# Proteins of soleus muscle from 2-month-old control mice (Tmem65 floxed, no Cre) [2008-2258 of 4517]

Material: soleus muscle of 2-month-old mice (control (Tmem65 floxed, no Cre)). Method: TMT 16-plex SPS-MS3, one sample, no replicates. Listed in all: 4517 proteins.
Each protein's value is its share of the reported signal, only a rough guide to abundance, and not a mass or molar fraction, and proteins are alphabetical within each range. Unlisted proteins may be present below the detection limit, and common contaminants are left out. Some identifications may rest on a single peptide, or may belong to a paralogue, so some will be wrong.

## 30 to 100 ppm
Ace – Angiotensin-converting enzyme [P09470]
Acp6 – Lysophosphatidic acid phosphatase type 6 [Q8BP40]
Adar – Double-stranded RNA-specific adenosine deaminase [Q99MU3]
Adck1 – AarF domain-containing protein kinase 1 [Q9D0L4]
Add3 – Gamma-adducin [Q9QYB5]
Aimp2 – Aminoacyl tRNA synthase complex-interacting multifunctional protein 2 [Q8R010]
Akt2 – RAC-beta serine/threonine-protein kinase [Q60823]
Aldh5a1 – Succinate-semialdehyde dehydrogenase, mitochondrial [Q8BWF0]
Alkbh7 – Alpha-ketoglutarate-dependent dioxygenase alkB homolog 7, mitochondrial [Q9D6Z0]
Ank2 – Ankyrin-2 [Q8C8R3]
Ankfy1 – Rabankyrin-5 [Q810B6]
Anp32e – Acidic leucine-rich nuclear phosphoprotein 32 family member E [P97822]
Ap2a1 – AP-2 complex subunit alpha-1 [P17426]
Arf6 – ADP-ribosylation factor 6 [P62331]
Arhgdib – Rho GDP-dissociation inhibitor 2 [Q61599]
Arpc5 – Actin-related protein 2/3 complex subunit 5 [Q9CPW4]
Atg2b – Autophagy-related protein 2 homolog B [Q80XK6]
Atp1b3 – Sodium/potassium-transporting ATPase subunit beta-3 [P97370]
Atp6v1e1 – V-type proton ATPase subunit E 1 [P50518]
Atp6v1f – V-type proton ATPase subunit F [Q9D1K2]
Atpaf1 – ATP synthase mitochondrial F1 complex assembly factor 1 [Q811I0]
Atxn10 – Ataxin-10 [P28658]
Atxn2 – Ataxin-2 [O70305]
Atxn2l – Ataxin-2-like protein [Q7TQH0]
B2m – Beta-2-microglobulin [P01887]
Baz1b – Tyrosine-protein kinase BAZ1B [Q9Z277]
Bpifa3 – BPI fold-containing family A member 3 [Q9D9J8]
Bub3 – Mitotic checkpoint protein BUB3 [Q9WVA3]
Ca4 – Carbonic anhydrase 4 [Q64444]
Card9 – Caspase recruitment domain-containing protein 9 [A2AIV8]
Cc2d1a – Coiled-coil and C2 domain-containing protein 1A [Q8K1A6]
Ccdc25 – Coiled-coil domain-containing protein 25 [Q78PG9]
Ccs – Copper chaperone for superoxide dismutase [Q9WU84]
Cd200 – OX-2 membrane glycoprotein [O54901]
Cdk5rap3 – CDK5 regulatory subunit-associated protein 3 [Q99LM2]
Cep76 – Centrosomal protein of 76 kDa [Q0VEJ0]
Cer1 – Cerberus [O55233]
Chchd7 – Coiled-coil-helix-coiled-coil-helix domain-containing protein 7 [Q8K2Q5]
Chmp2a – Charged multivesicular body protein 2a [Q9DB34]
Chmp2b – Charged multivesicular body protein 2b [Q8BJF9]
Chp1 – Calcineurin B homologous protein 1 [P61022]
Clk2 – Dual specificity protein kinase CLK2 [O35491]
Clpp – ATP-dependent Clp protease proteolytic subunit, mitochondrial [O88696]
Cmc1 – COX assembly mitochondrial protein homolog [Q9CPZ8]
Cnn3 – Calponin-3 [Q9DAW9]
Copg2 – Coatomer subunit gamma-2 [Q9QXK3]
Coro1a – Coronin-1A [O89053]
Cotl1 – Coactosin-like protein [Q9CQI6]
Cr1l – Complement component receptor 1-like protein [Q64735]
Crbn – Protein cereblon [Q8C7D2]
Ctsz – Cathepsin Z [Q9WUU7]
Dcaf6 – DDB1- and CUL4-associated factor 6 [Q9DC22]
Dcaf8 – DDB1- and CUL4-associated factor 8 [Q8N7N5]
Dcun1d2 – DCN1-like protein 2 [Q8BZJ7]
Ddr1 – Epithelial discoidin domain-containing receptor 1 [Q03146]
Ddx41 – Probable ATP-dependent RNA helicase DDX41 [Q91VN6]
Derl1 – Derlin-1 [Q99J56]
Dhrs7b – Dehydrogenase/reductase SDR family member 7B [Q99J47]
Dnajc15 – DnaJ homolog subfamily C member 15 [Q78YY6]
Drg1 – Developmentally-regulated GTP-binding protein 1 [P32233]
Dusp8 – Dual specificity protein phosphatase 8 [O09112]
Eef1e1 – Eukaryotic translation elongation factor 1 epsilon-1 [Q9D1M4]
Emc1 – ER membrane protein complex subunit 1 [Q8C7X2]
Emc3 – ER membrane protein complex subunit 3 [Q99KI3]
Emc7 – Endoplasmic reticulum membrane protein complex subunit 7 [Q9EP72]
Eno2 – Gamma-enolase [P17183]
Ensa – Alpha-endosulfine [P60840]
Epdr1 – Mammalian ependymin-related protein 1 [Q99M71]
Eri3 – ERI1 exoribonuclease 3 [Q8C460]
F8 – Coagulation factor VIII [Q06194]
Fam149a – Protein FAM149A [Q8CFV2]
Fbn2 – Fibrillin-2 [Q61555]
Fkbp7 – Peptidyl-prolyl cis-trans isomerase FKBP7 [O54998]
Fkbp8 – Peptidyl-prolyl cis-trans isomerase FKBP8 [O35465]
Foxn4 – Forkhead box protein N4 [Q8K3Q3]
Fpr1 – fMet-Leu-Phe receptor [P33766]
Fth1 – Ferritin heavy chain [P09528]
Fxyd1 – Phospholemman [Q9Z239]
Gapvd1 – GTPase-activating protein and VPS9 domain-containing protein 1 [Q6PAR5]
Gas2l3 – GAS2-like protein 3 [Q3UWW6]
Gclc – Glutamate--cysteine ligase catalytic subunit [P97494]
Gfm2 – Ribosome-releasing factor 2, mitochondrial [Q8R2Q4]
Glrx5 – Glutaredoxin-related protein 5, mitochondrial [Q80Y14]
Gmppb – Mannose-1-phosphate guanylyltransferase catalytic subunit beta [Q8BTZ7]
Gnb2 – Guanine nucleotide-binding protein G(I)/G(S)/G(T) subunit beta-2 [P62880]
Gnpat – Dihydroxyacetone phosphate acyltransferase [P98192]
Gnpda1 – Glucosamine-6-phosphate deaminase 1 [O88958]
Golph3 – Golgi phosphoprotein 3 [Q9CRA5]
Grid2 – Glutamate receptor ionotropic, delta-2 [Q61625]
Gripap1 – GRIP1-associated protein 1 [Q8VD04]
Hacd3 – Very-long-chain (3R)-3-hydroxyacyl-CoA dehydratase 3 [Q8K2C9]
Hars2 – Histidine--tRNA ligase, mitochondrial [Q99KK9]
Hcfc1 – Host cell factor 1 [Q61191]
Hdhd5 – Haloacid dehalogenase-like hydrolase domain-containing 5 [Q91WM2]
Hivep3 – Transcription factor HIVEP3 [A2A884]
Hmbs – Porphobilinogen deaminase [P22907]
Hmgb2 – High mobility group protein B2 [P30681]
Hmgn3 – High mobility group nucleosome-binding domain-containing protein 3 [Q9DCB1]
Hnrnpll – Heterogeneous nuclear ribonucleoprotein L-like [Q921F4]
Hps3 – BLOC-2 complex member HPS3 [Q91VB4]
Htatip2 – Protein HTATIP2 [Q9Z2G9]
Icam2 – Intercellular adhesion molecule 2 [P35330]
Inka2 – PAK4-inhibitor INKA2 [Q80VY2]
Inpp1 – Inositol polyphosphate 1-phosphatase [P49442]
Irgm1 – Immunity-related GTPase family M protein 1 [Q60766]
Ist1 – IST1 homolog [Q9CX00]
Itih3 – Inter-alpha-trypsin inhibitor heavy chain H3 [Q61704]
Kat6a – Histone acetyltransferase KAT6A [Q8BZ21]
Kcnq3 – Potassium voltage-gated channel subfamily KQT member 3 [Q8K3F6]
Larp1 – La-related protein 1 [Q6ZQ58]
Ldhd – Probable D-lactate dehydrogenase, mitochondrial [Q7TNG8]
Lima1 – LIM domain and actin-binding protein 1 [Q9ERG0]
Lpp – Lipoma-preferred partner homolog [Q8BFW7]
Lrrc15 – Leucine-rich repeat-containing protein 15 [Q80X72]
Lrrc57 – Leucine-rich repeat-containing protein 57 [Q9D1G5]
Lzic – Protein LZIC [Q8K3C3]
Mapk3 – Mitogen-activated protein kinase 3 [Q63844]
Mapre3 – Microtubule-associated protein RP/EB family member 3 [Q6PER3]
Mesd – LRP chaperone MESD [Q9ERE7]
Metap1 – Methionine aminopeptidase 1 [Q8BP48]
Mfap2 – Microfibrillar-associated protein 2 [P55002]
Mfn2 – Mitofusin-2 [Q80U63]
Mgst1 – Microsomal glutathione S-transferase 1 [Q91VS7]
Mia3 – Transport and Golgi organization protein 1 homolog [Q8BI84]
Mlf1 – Myeloid leukemia factor 1 [Q9QWV4]
Mmab – Corrinoid adenosyltransferase MMAB [Q9D273]
Mms22l – Protein MMS22-like [B1AUR6]
Mob4 – MOB-like protein phocein [Q6PEB6]
Mrpl1 – Large ribosomal subunit protein uL1m [Q99N96]
Mrpl2 – Large ribosomal subunit protein uL2m [Q9D773]
Mrpl24 – Large ribosomal subunit protein uL24m [Q9CQ06]
Mrpl3 – Large ribosomal subunit protein uL3m [Q99N95]
Mrpl40 – Large ribosomal subunit protein mL40 [Q9Z2Q5]
Mrpl42 – Large ribosomal subunit protein mL42 [Q9CPV3]
Mrpl45 – Large ribosomal subunit protein mL45 [Q9D0Q7]
Mrpl46 – Large ribosomal subunit protein mL46 [Q9EQI8]
Mrpl53 – Large ribosomal subunit protein mL53 [Q9D1H8]
Mrps24 – Small ribosomal subunit protein uS3m [Q9CQV5]
Mrps28 – Small ribosomal subunit protein bS1m [Q9CY16]
Mrps7 – Small ribosomal subunit protein uS7m [Q80X85]
Mybbp1a – Myb-binding protein 1A [Q7TPV4]
Myo15a – Unconventional myosin-XV [Q9QZZ4]
Myo1b – Unconventional myosin-Ib [P46735]
Naprt – Nicotinate phosphoribosyltransferase [Q8CC86]
Nasp – Nuclear autoantigenic sperm protein [Q99MD9]
Neu2 – Sialidase-2 [Q9JMH3]
Nfic – Nuclear factor 1 C-type [P70255]
Nit1 – Deaminated glutathione amidase [Q8VDK1]
Nmnat3 – Nicotinamide/nicotinic acid mononucleotide adenylyltransferase 3 [Q99JR6]
Nol3 – Nucleolar protein 3 [Q9D1X0]
Nop56 – Nucleolar protein 56 [Q9D6Z1]
Npc2 – NPC intracellular cholesterol transporter 2 [Q9Z0J0]
Nrip2 – Nuclear receptor-interacting protein 2 [Q9JHR9]
Nt5c – 5'(3')-deoxyribonucleotidase, cytosolic type [Q9JM14]
Nt5c2 – Cytosolic purine 5'-nucleotidase [Q3V1L4]
Nudcd3 – NudC domain-containing protein 3 [Q8R1N4]
Nudt3 – Diphosphoinositol polyphosphate phosphohydrolase 1 [Q9JI46]
Odr4 – Protein odr-4 homolog [Q4PJX1]
Palmd – Palmdelphin [Q9JHU2]
Pcbp2 – Poly(rC)-binding protein 2 [Q61990]
Pcm1 – Pericentriolar material 1 protein [Q9R0L6]
Pcnp – PEST proteolytic signal-containing nuclear protein [Q6P8I4]
Pcyt1a – Choline-phosphate cytidylyltransferase A [P49586]
Pde12 – 2',5'-phosphodiesterase 12 [Q3TIU4]
Per3 – Period circadian protein homolog 3 [O70361]
Pgghg – Protein-glucosylgalactosylhydroxylysine glucosidase [Q8BP56]
Phldb1 – Pleckstrin homology-like domain family B member 1 [Q6PDH0]
Pkn1 – Serine/threonine-protein kinase N1 [P70268]
Plcd1 – 1-phosphatidylinositol 4,5-bisphosphate phosphodiesterase delta-1 [Q8R3B1]
Pmpcb – Mitochondrial-processing peptidase subunit beta [Q9CXT8]
Ppcs – Phosphopantothenate--cysteine ligase [Q8VDG5]
Ppil1 – Peptidyl-prolyl cis-trans isomerase-like 1 [Q9D0W5]
Ppme1 – Protein phosphatase methylesterase 1 [Q8BVQ5]
Ppp1r16a – Protein phosphatase 1 regulatory subunit 16A [Q923M0]
Ppp3ca – Protein phosphatase 3 catalytic subunit alpha [P63328]
Pptc7 – Protein phosphatase PTC7 homolog [Q6NVE9]
Prdx4 – Peroxiredoxin-4 [O08807]
Prnp – Major prion protein [P04925]
Prr33 – Proline-rich protein 33 [Q8C494]
Psme3ip1 – PSME3-interacting protein [Q91WE2]
Ptbp2 – Polypyrimidine tract-binding protein 2 [Q91Z31]
Ptrh2 – Peptidyl-tRNA hydrolase 2, mitochondrial [Q8R2Y8]
Qki – KH domain-containing RNA-binding protein QKI [Q9QYS9]
Rab1b – Ras-related protein Rab-1B [Q9D1G1]
Rbm3 – RNA-binding protein 3 [O89086]
Rbm8a – RNA-binding protein 8A [Q9CWZ3]
Rcn3 – Reticulocalbin-3 [Q8BH97]
Rdh14 – Retinol dehydrogenase 14 [Q9ERI6]
Rnf114 – E3 ubiquitin-protein ligase RNF114 [Q9ET26]
Rnf14 – E3 ubiquitin-protein ligase RNF14 [Q9JI90]
Rngtt – mRNA-capping enzyme [O55236]
Rps26 – Small ribosomal subunit protein eS26 [P62855]
Ruvbl2 – RuvB-like 2 [Q9WTM5]
Scel – Sciellin [Q9EQG3]
Sec62 – Translocation protein SEC62 [Q8BU14]
Sema6d – Semaphorin-6D [Q76KF0]
Septin11 – Septin-11 [Q8C1B7]
Serpina1d – Alpha-1-antitrypsin 1-4 [Q00897]
Serping1 – Plasma protease C1 inhibitor [P97290]
Setd2 – Histone-lysine N-methyltransferase SETD2 [E9Q5F9]
Sgcg – Gamma-sarcoglycan [P82348]
Sgta – Small glutamine-rich tetratricopeptide repeat-containing protein alpha [Q8BJU0]
Sh3glb1 – Endophilin-B1 [Q9JK48]
Shank1 – SH3 and multiple ankyrin repeat domains protein 1 [D3YZU1]
Shroom2 – Protein Shroom2 [A2ALU4]
Slc27a4 – Long-chain fatty acid transport protein 4 [Q91VE0]
Slc30a9 – Proton-coupled zinc antiporter SLC30A9, mitochondrial [Q5IRJ6]
Slc39a7 – Zinc transporter SLC39A7 [Q31125]
Slc3a2 – Amino acid transporter heavy chain SLC3A2 [P10852]
Slc41a1 – Solute carrier family 41 member 1 [Q8BJA2]
Smtn – Smoothelin [Q921U8]
Snx27 – Sorting nexin-27 [Q3UHD6]
Spag7 – Sperm-associated antigen 7 [Q7TNE3]
Sra1 – Steroid receptor RNA activator 1 [Q80VJ2]
Srp9 – Signal recognition particle 9 kDa protein [P49962]
Srsf2 – Serine/arginine-rich splicing factor 2 [Q62093]
Stard7 – StAR-related lipid transfer protein 7, mitochondrial [Q8R1R3]
Styxl2 – Serine/threonine/tyrosine-interacting-like protein 2 [Q148W8]
Tanc1 – Protein TANC1 [Q0VGY8]
Taok2 – Serine/threonine-protein kinase TAO2 [Q6ZQ29]
Tbc1d4 – TBC1 domain family member 4 [Q8BYJ6]
Tbce – Tubulin-specific chaperone E [Q8CIV8]
Tcea1 – Transcription elongation factor A protein 1 [P10711]
Tfdp2 – Transcription factor Dp-2 [Q64163]
Thbs1 – Thrombospondin-1 [P35441]
Timm9 – Mitochondrial import inner membrane translocase subunit Tim9 [Q9WV98]
Timp1 – Metalloproteinase inhibitor 1 [P12032]
Tma7 – Translation machinery-associated protein 7 [Q8K003]
Tmed2 – Transmembrane emp24 domain-containing protein 2 [Q9R0Q3]
Tmem182 – Transmembrane protein 182 [B2RVY9]
Tmem205 – Transmembrane protein 205 [Q91XE8]
Tnfaip8l2 – Tumor necrosis factor alpha-induced protein 8-like protein 2 [Q9D8Y7]
Tomm22 – Mitochondrial import receptor subunit TOM22 homolog [Q9CPQ3]
Trcg1 – Taste receptor cell protein 1 [Q58Y74]
Trnt1 – CCA tRNA nucleotidyltransferase 1, mitochondrial [Q8K1J6]
Tsn – Translin [Q62348]
Ttc7b – Tetratricopeptide repeat protein 7B [E9Q6P5]
Twnk – Twinkle mtDNA helicase [Q8CIW5]
Ubxn4 – UBX domain-containing protein 4 [Q8VCH8]
Unc13b – Protein unc-13 homolog B [Q9Z1N9]
Uqcc1 – Ubiquinol-cytochrome c reductase complex assembly factor 1 [Q9CWU6]
Uqcr10 – Cytochrome b-c1 complex subunit 9 [Q8R1I1]
Urod – Uroporphyrinogen decarboxylase [P70697]
Use1 – Vesicle transport protein USE1 [Q9CQ56]
Usp13 – Ubiquitin carboxyl-terminal hydrolase 13 [Q5BKP2]
Vav2 – Guanine nucleotide exchange factor VAV2 [Q60992]
Vit – Vitrin [Q8VHI5]
Vps25 – Vacuolar protein-sorting-associated protein 25 [Q9CQ80]
Vps26b – Vacuolar protein sorting-associated protein 26B [Q8C0E2]
Vtn – Vitronectin [P29788]
Wdr77 – Methylosome protein WDR77 [Q99J09]